**Proteome of matrix vesicles from mouse MC3T3-E1 osteoblast cultures at day 7 of osteogenic differentiation (rows 1–272 of 1633)**

MC3T3-E1 subclone 14 is a mouse preosteoblast line that lays down and mineralizes a collagen matrix when given ascorbic acid and β-glycerophosphate. Matrix vesicles are small membrane-bound extracellular vesicles thought to start mineral formation in the matrix. Here they were released from the cell layer and its matrix by collagenase digestion and collected by differential centrifugation, with the final 80,000 g pellet taken, one week after osteogenic induction, around the onset of mineralization.

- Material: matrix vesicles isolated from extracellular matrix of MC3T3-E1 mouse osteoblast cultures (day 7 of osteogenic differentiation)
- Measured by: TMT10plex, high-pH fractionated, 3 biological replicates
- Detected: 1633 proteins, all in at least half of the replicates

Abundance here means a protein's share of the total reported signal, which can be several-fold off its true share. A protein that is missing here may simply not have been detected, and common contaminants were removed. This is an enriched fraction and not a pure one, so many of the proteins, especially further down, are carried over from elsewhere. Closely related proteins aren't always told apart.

| rank | gene | description | amount (%) |
| --- | --- | --- | --- |
| 1 | Col6a3 | Collagen, type VI, alpha 3 | 18 |
| 2 | Col6a2 | Collagen alpha-2(VI) chain | 11 |
| 3 | Col6a1 | Collagen alpha-1(VI) chain | 9.1 |
| 4 | Fbn1 | Fibrillin-1 | 3.1 |
| 5 | H4c1 | Histone H4 | 2.4 |
| 6 | Fbn2 | Fibrillin-2 | 1.5 |
| 7 | Myh9 | Myosin-9 | 1.2 |
| 8 | Rps9 | Small ribosomal subunit protein uS4 | 1 |
| 9 | Ahnak | AHNAK nucleoprotein (desmoyokin) | 1 |
| 10 | Rpl7a | Large ribosomal subunit protein eL8 | 0.93 |
| 11 | Cltc | Clathrin heavy chain 1 | 0.88 |
| 12 | H2bc14 | Histone H2B type 1-M | 0.85 |
| 13 | Anxa2 | Annexin A2 | 0.83 |
| 14 | Col12a1 | Collagen alpha-1(XII) chain | 0.78 |
| 15 | Rpl3 | Large ribosomal subunit protein uL3 | 0.77 |
| 16 | Anxa6 | Annexin A6 | 0.73 |
| 17 | Rps7 | Small ribosomal subunit protein eS7 | 0.61 |
| 18 | Rps4x | Small ribosomal subunit protein eS4 | 0.6 |
| 19 | Anxa1 | Annexin A1 | 0.6 |
| 20 | Rps18 | Small ribosomal subunit protein uS13 | 0.59 |
| 21 | Rps24 | Small ribosomal subunit protein eS24 | 0.54 |
| 22 | Hist2h2aa1 | Histone H2A type 2-A | 0.54 |
| 23 | Fn1 | Fibronectin | 0.53 |
| 24 | Rps3a | Small ribosomal subunit protein eS1 | 0.49 |
| 25 | Rps3 | Small ribosomal subunit protein uS3 | 0.46 |
| 26 | Rpl13 | Large ribosomal subunit protein eL13 | 0.45 |
| 27 | Mme | Neprilysin | 0.43 |
| 28 | Rpl35a | Large ribosomal subunit protein eL33 | 0.39 |
| 29 | Cd9 | CD9 antigen | 0.36 |
| 30 | H3c1 | Histone H3.1 | 0.35 |
| 31 | Rps16 | Small ribosomal subunit protein uS9 | 0.35 |
| 32 | Anxa4 | Annexin A4 | 0.35 |
| 33 | Rpl12 | Large ribosomal subunit protein uL11 | 0.34 |
| 34 | Lrp1 | Prolow-density lipoprotein receptor-related protein 1 | 0.34 |
| 35 | Rpl28 | Large ribosomal subunit protein eL28 | 0.33 |
| 36 | Rpl7 | Large ribosomal subunit protein uL30 | 0.33 |
| 37 | H1-2 | Histone H1.2 | 0.33 |
| 38 | Rpl27 | Large ribosomal subunit protein eL27 | 0.32 |
| 39 | Tpp2 | Tripeptidyl-peptidase 2 | 0.32 |
| 40 | Rpl17 | Large ribosomal subunit protein uL22 | 0.32 |
| 41 | Rps11 | Small ribosomal subunit protein uS17 | 0.32 |
| 42 | Npnt | Nephronectin | 0.31 |
| 43 | Rps10 | Small ribosomal subunit protein eS10 | 0.31 |
| 44 | Myof | Myoferlin | 0.3 |
| 45 | Rpl11 | Large ribosomal subunit protein uL5 | 0.27 |
| 46 | Tpm1 | Tropomyosin alpha-1 chain | 0.27 |
| 47 | Rplp0 | Large ribosomal subunit protein uL10 | 0.27 |
| 48 | Rpl4 | Large ribosomal subunit protein uL4 | 0.24 |
| 49 | Ywhag | 14-3-3 protein gamma | 0.24 |
| 50 | Rpl5 | Large ribosomal subunit protein uL18 | 0.23 |
| 51 | Rpl19 | Large ribosomal subunit protein eL19 | 0.23 |
| 52 | Lrrc17 | Leucine-rich repeat-containing protein 17 | 0.23 |
| 53 | Rpl23a | Large ribosomal subunit protein uL23 | 0.23 |
| 54 | Rps2 | Small ribosomal subunit protein uS5 | 0.22 |
| 55 | Thbs1 | Thrombospondin-1 | 0.22 |
| 56 | Rps17 | Small ribosomal subunit protein eS17 | 0.21 |
| 57 | Rpl26 | Large ribosomal subunit protein uL24 | 0.21 |
| 58 | Btf3l4 | Transcription factor BTF3 homolog 4 | 0.21 |
| 59 | Anxa5 | Annexin A5 | 0.2 |
| 60 | Rpl34 | Large ribosomal subunit protein eL34 | 0.2 |
| 61 | Rps19 | Small ribosomal subunit protein eS19 | 0.2 |
| 62 | Rpl13a | Large ribosomal subunit protein uL13 | 0.2 |
| 63 | Rpl15 | Large ribosomal subunit protein eL15 | 0.2 |
| 64 | Pdcd6ip | Programmed cell death 6-interacting protein | 0.2 |
| 65 | Itgb1 | Integrin beta-1 | 0.2 |
| 66 | Rpl32 | Large ribosomal subunit protein eL32 | 0.19 |
| 67 | H2az1 | Histone H2A.Z | 0.18 |
| 68 | Myo1c | Unconventional myosin-Ic | 0.18 |
| 69 | Rps27a | Ubiquitin-ribosomal protein eS31 fusion protein | 0.18 |
| 70 | Myh10 | Myosin-10 | 0.17 |
| 71 | Flna | Filamin-A | 0.17 |
| 72 | Rpl31 | Large ribosomal subunit protein eL31 | 0.17 |
| 73 | Eef1a1 | Elongation factor 1-alpha 1 | 0.17 |
| 74 | Ywhae | 14-3-3 protein epsilon | 0.17 |
| 75 | Hsp90ab1 | Heat shock protein HSP 90-beta | 0.17 |
| 76 | Itgb5 | Integrin beta-5 | 0.17 |
| 77 | Cct3 | T-complex protein 1 subunit gamma | 0.16 |
| 78 | Vcan | Versican core protein | 0.16 |
| 79 | Adamtsl4 | ADAMTS-like protein 4 | 0.16 |
| 80 | Aldoa | Fructose-bisphosphate aldolase A | 0.16 |
| 81 | Flnc | Filamin-C | 0.16 |
| 82 | Rps14 | Small ribosomal subunit protein uS11 | 0.16 |
| 83 | Rpl18 | Large ribosomal subunit protein eL18 | 0.16 |
| 84 | Tgfbi | Transforming growth factor-beta-induced protein ig-h3 | 0.16 |
| 85 | H1-4 | Histone H1.4 | 0.16 |
| 86 | Rps23 | Small ribosomal subunit protein uS12 | 0.16 |
| 87 | Cct7 | T-complex protein 1 subunit eta | 0.16 |
| 88 | Rpl37a | Large ribosomal subunit protein eL43 | 0.16 |
| 89 | S100a11 | Protein S100-A11 | 0.15 |
| 90 | Rpl10a | Large ribosomal subunit protein uL1 | 0.15 |
| 91 | Hspg2 | Basement membrane-specific heparan sulfate proteoglycan core protein | 0.15 |
| 92 | H2bc1 | Histone H2B type 1-A | 0.15 |
| 93 | Msn | Moesin | 0.15 |
| 94 | Gm3839 | Glyceraldehyde-3-phosphate dehydrogenase | 0.14 |
| 95 | Rpl6 | Large ribosomal subunit protein eL6 | 0.14 |
| 96 | Srpx | Sushi-repeat-containing protein SRPX | 0.13 |
| 97 | Eef2 | Elongation factor 2 | 0.13 |
| 98 | Rps6 | Small ribosomal subunit protein eS6 | 0.13 |
| 99 | Rpl21 | Large ribosomal subunit protein eL21 | 0.13 |
| 100 | Cct8 | T-complex protein 1 subunit theta | 0.13 |
| 101 | Vcl | Vinculin | 0.13 |
| 102 | Rpl36a | Large ribosomal subunit protein eL42 | 0.13 |
| 103 | Fbln2 | Fibulin-2 | 0.13 |
| 104 | Igf2r | Cation-independent mannose-6-phosphate receptor | 0.12 |
| 105 | Rpl8 | Large ribosomal subunit protein uL2 | 0.12 |
| 106 | Atp1a1 | Sodium/potassium-transporting ATPase subunit alpha-1 | 0.12 |
| 107 | Rpl37 | Large ribosomal subunit protein eL37 | 0.12 |
| 108 | Cct4 | T-complex protein 1 subunit delta | 0.12 |
| 109 | Rpl18a | Large ribosomal subunit protein eL20 | 0.12 |
| 110 | Dync1h1 | Cytoplasmic dynein 1 heavy chain 1 | 0.11 |
| 111 | Rpl14 | Large ribosomal subunit protein eL14 | 0.11 |
| 112 | Fat1 | FAT atypical cadherin 1 | 0.11 |
| 113 | Pgam1 | Phosphoglycerate mutase 1 | 0.11 |
| 114 | Itgav | Integrin alpha-V | 0.11 |
| 115 | Cct6a | T-complex protein 1 subunit zeta | 0.11 |
| 116 | Rps20 | Small ribosomal subunit protein uS10 | 0.11 |
| 117 | Rps8 | Small ribosomal subunit protein eS8 | 0.11 |
| 118 | Rpl9 | Large ribosomal subunit protein uL6 | 0.11 |
| 119 | Eef1g | Elongation factor 1-gamma | 0.11 |
| 120 | Thsd4 | Thrombospondin type-1 domain-containing protein 4 | 0.1 |
| 121 | Rps5 | Small ribosomal subunit protein uS7 | 0.1 |
| 122 | H2ac15 | Histone H2A type 1-K | 0.1 |
| 123 | Dsp | Desmoplakin | 0.1 |
| 124 | Epb41l3 | Band 4.1-like protein 3 | 0.1 |
| 125 | Myo1d | Unconventional myosin-Id | 0.1 |
| 126 | Rpl30 | Large ribosomal subunit protein eL30 | 0.1 |
| 127 | Ttyh3 | Protein tweety homolog 3 | 0.1 |
| 128 | Myl6 | Myosin light polypeptide 6 | 0.1 |
| 129 | Postn | Periostin | 0.1 |
| 130 | Banf1 | Barrier-to-autointegration factor | 0.099 |
| 131 | Ppia | Peptidyl-prolyl cis-trans isomerase A | 0.098 |
| 132 | S100a10 | Protein S100-A10 | 0.097 |
| 133 | Copa | Coatomer subunit alpha | 0.097 |
| 134 | Utrn | Utrophin | 0.096 |
| 135 | Tcp1 | T-complex protein 1 subunit alpha | 0.095 |
| 136 | Psmd2 | 26S proteasome non-ATPase regulatory subunit 2 | 0.09 |
| 137 | Pdia4 | Protein disulfide-isomerase A4 | 0.089 |
| 138 | Psma1 | Proteasome subunit alpha type-1 | 0.088 |
| 139 | Xdh | Xanthine dehydrogenase/oxidase | 0.088 |
| 140 | Gpc4 | Glypican-4 | 0.086 |
| 141 | Cfl1 | Cofilin-1 | 0.085 |
| 142 | Canx | Calnexin | 0.083 |
| 143 | Ldha | L-lactate dehydrogenase A chain | 0.082 |
| 144 | Ap2a1 | AP-2 complex subunit alpha-1 | 0.082 |
| 145 | Pgk1 | Phosphoglycerate kinase 1 | 0.082 |
| 146 | Marcks | Myristoylated alanine-rich C-kinase substrate | 0.082 |
| 147 | Rpl23 | Large ribosomal subunit protein uL14 | 0.082 |
| 148 | Anxa3 | Annexin A3 | 0.082 |
| 149 | Pkm | Pyruvate kinase PKM | 0.08 |
| 150 | Emilin2 | EMILIN-2 | 0.079 |
| 151 | Rpl10 | Large ribosomal subunit protein uL16 | 0.079 |
| 152 | Gnai2 | Guanine nucleotide-binding protein G(i) subunit alpha-2 | 0.079 |
| 153 | Ephx1 | Epoxide hydrolase 1 | 0.078 |
| 154 | Lnpep | Leucyl-cystinyl aminopeptidase | 0.076 |
| 155 | Tnc | Tenascin | 0.076 |
| 156 | Ap2m1 | AP-2 complex subunit mu | 0.076 |
| 157 | Psma4 | Proteasome subunit alpha type-4 | 0.075 |
| 158 | Tpi1 | Triosephosphate isomerase | 0.075 |
| 159 | Tenm4 | Teneurin-4 | 0.075 |
| 160 | Epb41l2 | Band 4.1-like protein 2 | 0.075 |
| 161 | Ywhaz | 14-3-3 protein zeta/delta | 0.075 |
| 162 | Ntn1 | Netrin-1 | 0.075 |
| 163 | Gsn | Gelsolin | 0.074 |
| 164 | Niban1 | Protein Niban 1 | 0.073 |
| 165 | Psma7 | Proteasome subunit alpha type-7 | 0.072 |
| 166 | Mvp | Major vault protein | 0.072 |
| 167 | Plxnb2 | Plexin-B2 | 0.071 |
| 168 | Gnas | Guanine nucleotide-binding protein G(s) subunit alpha isoforms XLas | 0.071 |
| 169 | Thbs2 | Thrombospondin-2 | 0.071 |
| 170 | Rac1 | Ras-related C3 botulinum toxin substrate 1 | 0.07 |
| 171 | Bgn | Biglycan | 0.069 |
| 172 | Glg1 | Golgi apparatus protein 1 | 0.068 |
| 173 | Wdr1 | WD repeat-containing protein 1 | 0.068 |
| 174 | Nedd4 | E3 ubiquitin-protein ligase NEDD4 | 0.068 |
| 175 | Eno1 | Alpha-enolase | 0.068 |
| 176 | Aspn | Asporin | 0.067 |
| 177 | S100a6 | Protein S100-A6 | 0.067 |
| 178 | Myo1b | Unconventional myosin-Ib | 0.067 |
| 179 | Vcp | Transitional endoplasmic reticulum ATPase | 0.066 |
| 180 | Tln1 | Talin-1 | 0.066 |
| 181 | Pdia3 | Protein disulfide-isomerase A3 | 0.066 |
| 182 | Hspa8 | Heat shock cognate 71 kDa protein | 0.065 |
| 183 | Ahcy | Adenosylhomocysteinase | 0.065 |
| 184 | P4hb | Protein disulfide-isomerase | 0.065 |
| 185 | Anpep | Aminopeptidase N | 0.065 |
| 186 | Atp5po | ATP synthase peripheral stalk subunit OSCP, mitochondrial | 0.064 |
| 187 | Cct2 | T-complex protein 1 subunit beta | 0.064 |
| 188 | Rps27l | Small ribosomal subunit protein eS27-like | 0.063 |
| 189 | Cand1 | Cullin-associated NEDD8-dissociated protein 1 | 0.063 |
| 190 | Rpl38 | Large ribosomal subunit protein eL38 | 0.062 |
| 191 | Rpl24 | Large ribosomal subunit protein eL24 | 0.062 |
| 192 | Rdx | Radixin | 0.061 |
| 193 | Actr1b | Beta-centractin | 0.061 |
| 194 | Ywhaq | 14-3-3 protein theta | 0.061 |
| 195 | Rack1 | Small ribosomal subunit protein RACK1 | 0.061 |
| 196 | Arpc2 | Actin-related protein 2/3 complex subunit 2 | 0.061 |
| 197 | Gnao1 | Guanine nucleotide-binding protein G(o) subunit alpha | 0.06 |
| 198 | Pik3c3 | Phosphatidylinositol 3-kinase catalytic subunit type 3 | 0.06 |
| 199 | Ptgfrn | Prostaglandin F2 receptor negative regulator | 0.06 |
| 200 | Arpc3 | Actin-related protein 2/3 complex subunit 3 | 0.059 |
| 201 | Slc3a2 | Amino acid transporter heavy chain SLC3A2 | 0.058 |
| 202 | Niban2 | Protein Niban 2 | 0.058 |
| 203 | Rpl36 | Large ribosomal subunit protein eL36 | 0.057 |
| 204 | Ywhah | 14-3-3 protein eta | 0.057 |
| 205 | Gnai3 | Guanine nucleotide-binding protein G(i) subunit alpha-3 | 0.057 |
| 206 | Ctnna1 | Catenin alpha-1 | 0.056 |
| 207 | Srpx2 | Sushi repeat-containing protein SRPX2 | 0.056 |
| 208 | Cct5 | T-complex protein 1 subunit epsilon | 0.055 |
| 209 | Fasn | Fatty acid synthase | 0.055 |
| 210 | Pcolce | Procollagen C-endopeptidase enhancer 1 | 0.055 |
| 211 | Vim | Vimentin | 0.055 |
| 212 | Parp4 | Protein mono-ADP-ribosyltransferase PARP4 | 0.055 |
| 213 | Atp6v1a | V-type proton ATPase catalytic subunit A | 0.054 |
| 214 | Pcbp1 | Poly(rC)-binding protein 1 | 0.054 |
| 215 | Pa2g4 | Proliferation-associated protein 2G4 | 0.054 |
| 216 | Blmh | Bleomycin hydrolase | 0.053 |
| 217 | Actn4 | Alpha-actinin-4 | 0.053 |
| 218 | Clta | Clathrin light chain A | 0.052 |
| 219 | Slit2 | Slit homolog 2 protein | 0.051 |
| 220 | Top1 | DNA topoisomerase 1 | 0.051 |
| 221 | Rhoa | Transforming protein RhoA | 0.05 |
| 222 | Psmc1 | 26S proteasome regulatory subunit 4 | 0.049 |
| 223 | Mdh2 | Malate dehydrogenase, mitochondrial | 0.048 |
| 224 | Cpne3 | Copine-3 | 0.048 |
| 225 | Uba52 | Ubiquitin-ribosomal protein eL40 fusion protein | 0.048 |
| 226 | Psmc2 | 26S proteasome regulatory subunit 7 | 0.048 |
| 227 | Iqgap1 | Ras GTPase-activating-like protein IQGAP1 | 0.048 |
| 228 | Farp2 | FERM, ARHGEF and pleckstrin domain-containing protein 2 | 0.047 |
| 229 | Sec31a | Protein transport protein Sec31A | 0.047 |
| 230 | Calr | Calreticulin | 0.047 |
| 231 | Actr3 | Actin-related protein 3 | 0.046 |
| 232 | Npm1 | Nucleophosmin | 0.045 |
| 233 | Tpm4 | Tropomyosin alpha-4 chain | 0.045 |
| 234 | Serpine2 | Glia-derived nexin | 0.045 |
| 235 | Ptn | Pleiotrophin | 0.045 |
| 236 | Psma3 | Proteasome subunit alpha type-3 | 0.045 |
| 237 | Mfap5 | Microfibrillar-associated protein 5 | 0.045 |
| 238 | Psmb8 | Proteasome subunit beta type-8 | 0.044 |
| 239 | Ehd2 | EH domain-containing protein 2 | 0.044 |
| 240 | Psma6 | Proteasome subunit alpha type-6 | 0.044 |
| 241 | Ehd1 | EH domain-containing protein 1 | 0.043 |
| 242 | Anxa8 | Annexin A8 | 0.043 |
| 243 | Capzb | F-actin-capping protein subunit beta | 0.043 |
| 244 | Anxa7 | Annexin A7 | 0.042 |
| 245 | Xpo1 | Exportin-1 | 0.042 |
| 246 | Rps25 | Small ribosomal subunit protein eS25 | 0.042 |
| 247 | Col5a2 | Collagen alpha-2(V) chain | 0.042 |
| 248 | Nme2 | Nucleoside diphosphate kinase B | 0.042 |
| 249 | Entpd3 | Ectonucleoside triphosphate diphosphohydrolase 3 | 0.042 |
| 250 | Capn6 | Calpain-6 | 0.041 |
| 251 | Htra1 | Serine protease HTRA1 | 0.041 |
| 252 | Rab1a | Ras-related protein Rab-1A | 0.041 |
| 253 | Atp5f1a | ATP synthase F(1) complex subunit alpha, mitochondrial | 0.041 |
| 254 | Tubb4b | Tubulin beta-4B chain | 0.041 |
| 255 | Cltb | Clathrin light chain B | 0.041 |
| 256 | Lgals3 | Galectin-3 | 0.041 |
| 257 | Cemip2 | Cell surface hyaluronidase | 0.041 |
| 258 | Ap1g1 | AP-1 complex subunit gamma-1 | 0.04 |
| 259 | Eif3l | Eukaryotic translation initiation factor 3 subunit L | 0.04 |
| 260 | Atp2a2 | Sarcoplasmic/endoplasmic reticulum calcium ATPase 2 | 0.04 |
| 261 | Cpne1 | Copine-1 | 0.04 |
| 262 | Gng12 | Guanine nucleotide-binding protein G(I)/G(S)/G(O) subunit gamma-12 | 0.04 |
| 263 | Sri | Sorcin | 0.039 |
| 264 | Idh1 | Isocitrate dehydrogenase [NADP] cytoplasmic | 0.039 |
| 265 | Arhgdib | Rho GDP-dissociation inhibitor 2 | 0.039 |
| 266 | Rpl27a | Large ribosomal subunit protein uL15 | 0.039 |
| 267 | Plec | Plectin | 0.039 |
| 268 | Rps28 | Small ribosomal subunit protein eS28 | 0.039 |
| 269 | Gnb2 | Guanine nucleotide-binding protein G(I)/G(S)/G(T) subunit beta-2 | 0.039 |
| 270 | Atp2b1 | Plasma membrane calcium-transporting ATPase 1 | 0.039 |
| 271 | Scarb2 | Lysosome membrane protein 2 | 0.039 |
| 272 | Gnb1 | Guanine nucleotide-binding protein G(I)/G(S)/G(T) subunit beta-1 | 0.039 |

Type VI collagen chains and fibrillins lead the list, alongside annexins A1, A2, A4 and A6, the tetraspanin CD9 and neprilysin, all typical of matrix-anchored vesicles. Many ribosomal proteins and histones also rank high, which points to cellular material co-isolated with the vesicles because the whole cell layer was digested.